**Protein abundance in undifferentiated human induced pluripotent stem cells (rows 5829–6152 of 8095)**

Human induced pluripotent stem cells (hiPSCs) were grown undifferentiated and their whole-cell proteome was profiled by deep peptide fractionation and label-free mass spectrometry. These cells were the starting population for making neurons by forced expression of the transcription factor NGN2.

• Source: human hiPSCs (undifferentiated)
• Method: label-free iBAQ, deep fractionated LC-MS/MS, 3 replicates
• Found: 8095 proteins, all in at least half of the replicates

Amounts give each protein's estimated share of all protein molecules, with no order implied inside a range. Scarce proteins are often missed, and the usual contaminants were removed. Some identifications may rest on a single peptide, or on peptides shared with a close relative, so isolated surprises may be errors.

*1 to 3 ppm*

| gene | protein name |
| --- | --- |
| ACD | Adrenocortical dysplasia protein homolog |
| ACSF2 | Medium-chain acyl-CoA ligase ACSF2, mitochondrial |
| ACSL1 | Long-chain-fatty-acid--CoA ligase 1 |
| ACVR2B | Activin receptor type-2B |
| ADCY8 | Adenylate cyclase type 8 |
| ADPRHL1 | Inactive ADP-ribosyltransferase ARH2 |
| AHNAK2 | Protein AHNAK2 |
| AKIRIN2 | Akirin-2 |
| ALAD | Delta-aminolevulinic acid dehydratase |
| ALG10 | Dol-P-Glc:Glc(2)Man(9)GlcNAc(2)-PP-Dol alpha-1,2-glucosyltransferase |
| AMFR | E3 ubiquitin-protein ligase AMFR |
| AMOTL2 | Angiomotin-like protein 2 |
| AMZ2 | Archaemetzincin-2 |
| ANKIB1 | Ankyrin repeat and IBR domain-containing protein 1 |
| ANKRD10 | Ankyrin repeat domain-containing protein 10 |
| ANKRD13A | Ankyrin repeat domain-containing protein 13A |
| AP3M2 | AP-3 complex subunit mu-2 |
| AP4M1 | AP-4 complex subunit mu-1 |
| ARHGAP18 | Rho GTPase-activating protein 18 |
| ARHGEF10L | Rho guanine nucleotide exchange factor 10-like protein |
| ATAD2 | ATPase family AAA domain-containing protein 2 |
| ATF6 | Cyclic AMP-dependent transcription factor ATF-6 alpha |
| ATG12 | Ubiquitin-like protein ATG12 |
| ATG13 | Autophagy-related protein 13 |
| ATPAF2 | ATP synthase mitochondrial F1 complex assembly factor 2 |
| B3GALT6 | Beta-1,3-galactosyltransferase 6 |
| B3GAT3 | Galactosylgalactosylxylosylprotein 3-beta-glucuronosyltransferase 3 |
| BIRC2 | Baculoviral IAP repeat-containing protein 2 |
| BLTP3B | Bridge-like lipid transfer protein family member 3B |
| BMP2K | BMP-2-inducible protein kinase |
| BORCS6 | BLOC-1-related complex subunit 6 |
| BRF1 | Transcription factor IIIB 90 kDa subunit |
| BRWD3 | Bromodomain and WD repeat-containing protein 3 |
| BSCL2 | Seipin |
| BTBD2 | BTB/POZ domain-containing protein 2 |
| C15orf40 | UPF0235 protein C15orf40 |
| C2orf69 | Mitochondrial protein C2orf69 |
| C4A | Complement C4-A |
| C6orf120 | UPF0669 protein C6orf120 |
| CACNA1E | Voltage-dependent R-type calcium channel subunit alpha-1E |
| CACTIN | Splicing factor Cactin |
| CAMK2G | Calcium/calmodulin-dependent protein kinase type II subunit gamma |
| CARD11 | Caspase recruitment domain-containing protein 11 |
| CBFA2T2 | Protein CBFA2T2 |
| CC2D1B | Coiled-coil and C2 domain-containing protein 1B |
| CCDC174 | Coiled-coil domain-containing protein 174 |
| CCDC28B | Coiled-coil domain-containing protein 28B |
| CCNL2 | Cyclin-L2 |
| CDC42EP4 | Cdc42 effector protein 4 |
| CDCA7 | Cell division cycle-associated protein 7 |
| CDK17 | Cyclin-dependent kinase 17 |
| CDR2L | Cerebellar degeneration-related protein 2-like |
| CEBPB | CCAAT/enhancer-binding protein beta |
| CENPC | Centromere protein C |
| CENPP | Centromere protein P |
| CEP192 | Centrosomal protein of 192 kDa |
| CEP76 | Centrosomal protein of 76 kDa |
| CERCAM | Inactive glycosyltransferase 25 family member 3 |
| CERS6 | Ceramide synthase 6 |
| CHD3 | Chromodomain-helicase-DNA-binding protein 3 |
| CHD9 | Chromodomain-helicase-DNA-binding protein 9 |
| CHPT1 | Cholinephosphotransferase 1 |
| CHST10 | Carbohydrate sulfotransferase 10 |
| CHST11 | Carbohydrate sulfotransferase 11 |
| CLYBL | Citramalyl-CoA lyase, mitochondrial |
| CMTM3 | CKLF-like MARVEL transmembrane domain-containing protein 3 |
| CNRIP1 | CB1 cannabinoid receptor-interacting protein 1 |
| COL6A2 | Collagen alpha-2(VI) chain |
| COQ3 | Ubiquinone biosynthesis O-methyltransferase, mitochondrial |
| COQ6 | Ubiquinone biosynthesis monooxygenase COQ6, mitochondrial |
| COX11 | Cytochrome c oxidase assembly protein COX11, mitochondrial |
| COX7A2L | Cytochrome c oxidase subunit 7A2-like, mitochondrial |
| CRYBG1 | Beta/gamma crystallin domain-containing protein 1 |
| CUZD1 | CUB and zona pellucida-like domain-containing protein 1 |
| CWC25 | Pre-mRNA-splicing factor CWC25 homolog |
| CYGB | Cytoglobin |
| CYP2U1 | Cytochrome P450 2U1 |
| CYTH1 | Cytohesin-1 |
| DCAF15 | DDB1- and CUL4-associated factor 15 |
| DCAF16 | DDB1- and CUL4-associated factor 16 |
| DDX55 | ATP-dependent RNA helicase DDX55 |
| DEGS1 | Sphingolipid delta(4)-desaturase DES1 |
| DHRS11 | Dehydrogenase/reductase SDR family member 11 |
| DIXDC1 | Dixin |
| DNMBP | Dynamin-binding protein |
| DNPH1 | 5-hydroxymethyl-dUMP N-hydrolase |
| DTWD2 | tRNA-uridine aminocarboxypropyltransferase 2 |
| EAF1 | ELL-associated factor 1 |
| EEF1AKMT4-ECE2 | EEF1AKMT4-ECE2 readthrough transcript protein |
| EPHB1 | Ephrin type-B receptor 1 |
| ERC2 | ERC protein 2 |
| ERCC1 | DNA excision repair protein ERCC-1 |
| ERGIC3 | Endoplasmic reticulum-Golgi intermediate compartment protein 3 |
| EXTL2 | Exostosin-like 2 |
| FAM171A2 | Protein FAM171A2 |
| FAM241B | Protein FAM241B |
| FAM53B | Protein FAM53B |
| FASTKD1 | FAST kinase domain-containing protein 1, mitochondrial |
| FBXL12 | F-box/LRR-repeat protein 12 |
| FBXO5 | F-box only protein 5 |
| FBXO7 | F-box only protein 7 |
| FEM1A | Protein fem-1 homolog A |
| FGD1 | FYVE, RhoGEF and PH domain-containing protein 1 |
| FGFR2 | Fibroblast growth factor receptor 2 |
| FOXO1 | Forkhead box protein O1 |
| FRMD4A | FERM domain-containing protein 4A |
| FSD1L | FSD1-like protein |
| FUCA1 | Tissue alpha-L-fucosidase |
| FUCA2 | Plasma alpha-L-fucosidase |
| GABRA3 | Gamma-aminobutyric acid receptor subunit alpha-3 |
| GDPD2 | Glycerophosphoinositol inositolphosphodiesterase GDPD2 |
| GFOD2 | Glucose-fructose oxidoreductase domain-containing protein 2 |
| GLCCI1 | Glucocorticoid-induced transcript 1 protein |
| GMIP | GEM-interacting protein |
| GNB1L | Guanine nucleotide-binding protein subunit beta-like protein 1 |
| GPC3 | Glypican-3 |
| GPC6 | Glypican-6 |
| GPLD1 | Phosphatidylinositol-glycan-specific phospholipase D |
| GPRC5C | G-protein coupled receptor family C group 5 member C |
| GRK6 | G protein-coupled receptor kinase 6 |
| GRM2 | Metabotropic glutamate receptor 2 |
| GSDME | Gasdermin-E |
| HDAC5 | Histone deacetylase 5 |
| HDDC3 | Guanosine-3',5'-bis(diphosphate) 3'-pyrophosphohydrolase MESH1 |
| HELB | DNA helicase B |
| HELZ | Probable helicase with zinc finger domain |
| HPS5 | BLOC-2 complex member HPS5 |
| HTRA1 | Serine protease HTRA1 |
| IFNGR1 | Interferon gamma receptor 1 |
| IFRD1 | Interferon-related developmental regulator 1 |
| IFT81 | Intraflagellar transport protein 81 homolog |
| IGLON5 | IgLON family member 5 |
| INO80C | INO80 complex subunit C |
| ISG20L2 | Interferon-stimulated 20 kDa exonuclease-like 2 |
| ITGA11 | Integrin alpha-11 |
| JADE3 | Protein Jade-3 |
| JAK3 | Tyrosine-protein kinase JAK3 |
| JUND | Transcription factor JunD |
| KBTBD2 | Kelch repeat and BTB domain-containing protein 2 |
| KBTBD4 | Kelch repeat and BTB domain-containing protein 4 |
| KDM3A | Lysine-specific demethylase 3A |
| KDM4B | Lysine-specific demethylase 4B |
| KHDC4 | KH homology domain-containing protein 4 |
| KHNYN | Protein KHNYN |
| KLHL4 | Kelch-like protein 4 |
| LCP1 | Plastin-2 |
| LENG1 | Leukocyte receptor cluster member 1 |
| LMAN2L | VIP36-like protein |
| LMBR1 | Limb region 1 protein homolog |
| LPIN2 | Phosphatidate phosphatase LPIN2 |
| LRATD2 | Protein LRATD2 |
| LRR1 | Leucine-rich repeat protein 1 |
| LRRC14 | Leucine-rich repeat-containing protein 14 |
| LRRC49 | Leucine-rich repeat-containing protein 49 |
| LZTR1 | Leucine-zipper-like transcriptional regulator 1 |
| MAMDC2 | MAM domain-containing protein 2 |
| MICOS13 | MICOS complex subunit MIC13 |
| MIEF1 | Mitochondrial dynamics protein MIEF1 |
| MIF4GD | MIF4G domain-containing protein |
| MINDY2 | Ubiquitin carboxyl-terminal hydrolase MINDY-2 |
| MLLT1 | Protein ENL |
| MMAA | Methylmalonic aciduria type A protein, mitochondrial |
| MORN4 | MORN repeat-containing protein 4 |
| MRPL51 | Large ribosomal subunit protein mL51 |
| MSRB2 | Methionine-R-sulfoxide reductase B2, mitochondrial |
| MTFR1L | Mitochondrial fission regulator 1-like |
| MTG2 | Mitochondrial ribosome-associated GTPase 2 |
| MTMR3 | Phosphatidylinositol-3,5-bisphosphate 3-phosphatase MTMR3 |
| MTMR7 | Phosphatidylinositol-3-phosphate phosphatase MTMR7 |
| MUTYH | Adenine DNA glycosylase |
| MVK | Mevalonate kinase |
| MYBL2 | Myb-related protein B |
| MYH14 | Myosin-14 |
| MZT1 | Mitotic-spindle organizing protein 1 |
| NCKAP5L | Nck-associated protein 5-like |
| NDOR1 | NADPH-dependent diflavin oxidoreductase 1 |
| NEK7 | Serine/threonine-protein kinase Nek7 |
| NFKB1 | Nuclear factor NF-kappa-B p105 subunit |
| NHSL1 | NHS-like protein 1 |
| NKIRAS2 | NF-kappa-B inhibitor-interacting Ras-like protein 2 |
| NKTR | NK-tumor recognition protein |
| NME2P1 | Putative nucleoside diphosphate kinase |
| NOA1 | Nitric oxide-associated protein 1 |
| NOTCH2 | Neurogenic locus notch homolog protein 2 |
| NPAT | Protein NPAT |
| NT5DC3 | 5'-nucleotidase domain-containing protein 3 |
| OPTN | Optineurin |
| OSBPL6 | Oxysterol-binding protein-related protein 6 |
| PAN3 | PAN2-PAN3 deadenylation complex subunit PAN3 |
| PARVB | Beta-parvin |
| PCDHB16 | Protocadherin beta-16 |
| PCDHB5 | Protocadherin beta-5 |
| PDCD2 | Programmed cell death protein 2 |
| PDK1 | [Pyruvate dehydrogenase (acetyl-transferring)] kinase isozyme 1, mitochondrial |
| PEMT | Phosphatidylethanolamine N-methyltransferase |
| PEX3 | Peroxisomal biogenesis factor 3 |
| PGAP1 | GPI inositol-deacylase |
| PGS1 | CDP-diacylglycerol--glycerol-3-phosphate 3-phosphatidyltransferase, mitochondrial |
| PHAF1 | Phagosome assembly factor 1 |
| PHETA1 | Sesquipedalian-1 |
| PHF12 | PHD finger protein 12 |
| PHYH | Phytanoyl-CoA dioxygenase, peroxisomal |
| PIKFYVE | 1-phosphatidylinositol 3-phosphate 5-kinase |
| PIP5K1C | Phosphatidylinositol 4-phosphate 5-kinase type-1 gamma |
| PJA2 | E3 ubiquitin-protein ligase Praja-2 |
| PLCB1 | 1-phosphatidylinositol 4,5-bisphosphate phosphodiesterase beta-1 |
| PLCXD1 | PI-PLC X domain-containing protein 1 |
| PLEKHA1 | Pleckstrin homology domain-containing family A member 1 |
| PLEKHA6 | Pleckstrin homology domain-containing family A member 6 |
| PNPLA8 | Calcium-independent phospholipase A2-gamma |
| PPP1R12C | Protein phosphatase 1 regulatory subunit 12C |
| PPP1R13L | RelA-associated inhibitor |
| PPP1R16A | Protein phosphatase 1 regulatory subunit 16A |
| PPP1R17 | Protein phosphatase 1 regulatory subunit 17 |
| PRC1 | Protein regulator of cytokinesis 1 |
| PRSS23 | Serine protease 23 |
| PSD | PH and SEC7 domain-containing protein 1 |
| PTCD2 | Pentatricopeptide repeat-containing protein 2, mitochondrial |
| PTER | N-acetyltaurine hydrolase |
| PTOV1 | Prostate tumor-overexpressed gene 1 protein |
| PTPMT1 | Phosphatidylglycerophosphatase and protein-tyrosine phosphatase 1 |
| RAB33A | Ras-related protein Rab-33A |
| RALGAPA1 | Ral GTPase-activating protein subunit alpha-1 |
| RALGAPA2 | Ral GTPase-activating protein subunit alpha-2 |
| RASAL2 | Ras GTPase-activating protein nGAP |
| RCAN3 | Calcipressin-3 |
| RCOR3 | REST corepressor 3 |
| RERE | Arginine-glutamic acid dipeptide repeats protein |
| RETREG3 | Reticulophagy regulator 3 |
| RFXANK | DNA-binding protein RFXANK |
| RFXAP | Regulatory factor X-associated protein |
| RIMS2 | Regulating synaptic membrane exocytosis protein 2 |
| RPP14 | Ribonuclease P protein subunit p14 |
| RPUSD4 | Pseudouridylate synthase RPUSD4, mitochondrial |
| SAMD1 | Sterile alpha motif domain-containing protein 1 |
| SARDH | Sarcosine dehydrogenase, mitochondrial |
| SCAPER | S phase cyclin A-associated protein in the endoplasmic reticulum |
| SCN4B | Sodium channel regulatory subunit beta-4 |
| SCN9A | Sodium channel protein type 9 subunit alpha |
| SCO2 | Protein SCO2 homolog, mitochondrial |
| SDHD | Succinate dehydrogenase [ubiquinone] cytochrome b small subunit, mitochondrial |
| SDK2 | Protein sidekick-2 |
| SEC11C | Signal peptidase complex catalytic subunit SEC11C |
| SELENOW | Selenoprotein W |
| SERINC1 | Serine incorporator 1 |
| SEZ6L2 | Seizure 6-like protein 2 |
| SGSH | N-sulphoglucosamine sulphohydrolase |
| SH2B1 | SH2B adapter protein 1 |
| SH2B2 | SH2B adapter protein 2 |
| SIK3 | Serine/threonine-protein kinase SIK3 |
| SIPA1 | Signal-induced proliferation-associated protein 1 |
| SIPA1L2 | Signal-induced proliferation-associated 1-like protein 2 |
| SLC12A4 | Solute carrier family 12 member 4 |
| SLC12A9 | Solute carrier family 12 member 9 |
| SLC25A46 | Mitochondrial outer membrane protein SLC25A46 |
| SLC39A11 | Zinc transporter ZIP11 |
| SLC4A2 | Anion exchange protein 2 |
| SLC5A3 | Sodium/myo-inositol cotransporter |
| SLC6A6 | Sodium- and chloride-dependent taurine transporter |
| SLC7A11 | Cystine/glutamate transporter |
| SLU7 | Pre-mRNA-splicing factor SLU7 |
| SMIM26 | Small integral membrane protein 26 |
| SNAPC4 | snRNA-activating protein complex subunit 4 |
| SNCB | Beta-synuclein |
| SNX18 | Sorting nexin-18 |
| SNX30 | Sorting nexin-30 |
| SOAT1 | Sterol O-acyltransferase 1 |
| SP1 | Transcription factor Sp1 |
| SPATA33 | Spermatogenesis-associated protein 33 |
| SRGAP1 | SLIT-ROBO Rho GTPase-activating protein 1 |
| SRXN1 | Sulfiredoxin-1 |
| ST7 | Suppressor of tumorigenicity 7 protein |
| ST8SIA2 | Alpha-2,8-sialyltransferase 8B |
| STIM1 | Stromal interaction molecule 1 |
| STK10 | Serine/threonine-protein kinase 10 |
| STOML3 | Stomatin-like protein 3 |
| STXBP6 | Syntaxin-binding protein 6 |
| SULF2 | Extracellular sulfatase Sulf-2 |
| SUMF1 | Formylglycine-generating enzyme |
| SUN2 | SUN domain-containing protein 2 |
| SYT11 | Synaptotagmin-11 |
| TADA1 | Transcriptional adapter 1 |
| TAF1 | Transcription initiation factor TFIID subunit 1 |
| TANGO6 | Transport and Golgi organization protein 6 homolog |
| TBC1D16 | TBC1 domain family member 16 |
| TBC1D22B | TBC1 domain family member 22B |
| TDRP | Testis development-related protein |
| TENT4B | Terminal nucleotidyltransferase 4B |
| TERF2 | Telomeric repeat-binding factor 2 |
| TGFBI | Transforming growth factor-beta-induced protein ig-h3 |
| TGFBRAP1 | Transforming growth factor-beta receptor-associated protein 1 |
| THAP12 | 52 kDa repressor of the inhibitor of the protein kinase |
| THEMIS2 | Protein THEMIS2 |
| TIMM22 | Mitochondrial import inner membrane translocase subunit Tim22 |
| TLE5 | TLE family member 5 |
| TMEM131 | Transmembrane protein 131 |
| TMEM131L | Transmembrane protein 131-like |
| TMEM163 | Transmembrane protein 163 |
| TMEM177 | Transmembrane protein 177 |
| TMEM50A | Transmembrane protein 50A |
| TMEM59L | Transmembrane protein 59-like |
| TMT1B | Thiol S-methyltransferase TMT1B |
| TOB2 | Protein Tob2 |
| TOM1L2 | TOM1-like protein 2 |
| TRIM11 | E3 ubiquitin-protein ligase TRIM11 |
| TRPC4AP | Short transient receptor potential channel 4-associated protein |
| TSC22D2 | TSC22 domain family protein 2 |
| TSPYL4 | Testis-specific Y-encoded-like protein 4 |
| TTC21B | Tetratricopeptide repeat protein 21B |
| TXNL4B | Thioredoxin-like protein 4B |
| UBASH3B | Ubiquitin-associated and SH3 domain-containing protein B |
| UGCG | Ceramide glucosyltransferase |
| UGGT2 | UDP-glucose:glycoprotein glucosyltransferase 2 |
| VPS13D | Intermembrane lipid transfer protein VPS13D |
| VPS37C | Vacuolar protein sorting-associated protein 37C |
| WASHC3 | WASH complex subunit 3 |
| ZC4H2 | Zinc finger C4H2 domain-containing protein |
| ZDHHC5 | Palmitoyltransferase ZDHHC5 |
| ZFYVE9 | Zinc finger FYVE domain-containing protein 9 |
| ZNF316 | Zinc finger protein 316 |
| ZNF511 | Zinc finger protein 511 |
| ZNF627 | Zinc finger protein 627 |
| ZNF664 | Zinc finger protein 664 |
| ZNF813 | Zinc finger protein 813 |